# SM 18:1;O2

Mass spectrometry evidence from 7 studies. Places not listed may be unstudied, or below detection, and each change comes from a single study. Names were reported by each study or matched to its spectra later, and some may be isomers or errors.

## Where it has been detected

- liver (Mus musculus) | 3 studies
- blood plasma (Homo sapiens) | 1 study
- spinal cord (Mus musculus) | 1 study
- entorhinal cortex (Mus musculus) | 1 study
- primary visual cortex (Mus musculus) | 1 study
- retina (Mus musculus) | 1 study
- choroid/RPE (Mus musculus) | 1 study

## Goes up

- high fat diet vs low fat diet, both with vehicle, in liver of adult male C57BL/6J mice: 2.2-fold (n=10)